## Mus musculus Tlr6 (Toll-like receptor 6)

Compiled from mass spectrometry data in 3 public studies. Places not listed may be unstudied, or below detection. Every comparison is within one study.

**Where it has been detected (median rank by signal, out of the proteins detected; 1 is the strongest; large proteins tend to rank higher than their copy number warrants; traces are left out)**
- forearm bone  #320 of 6400 (1 study)
- femur  #320 of 6200 (1 study)
- calvaria  #280 of 4600 (1 study)
- pelvis  #350 of 6100 (1 study)
- spinal cord macrophages  #4100 of 8400 (1 study)

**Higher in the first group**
- membrane fraction of bone marrow cells from INR leukemic mice co-cultured with bone marrow endothelial cells; Compound 27 Elovl1 inhibitor (7 days) vs vehicle: 1.6-fold (n=3)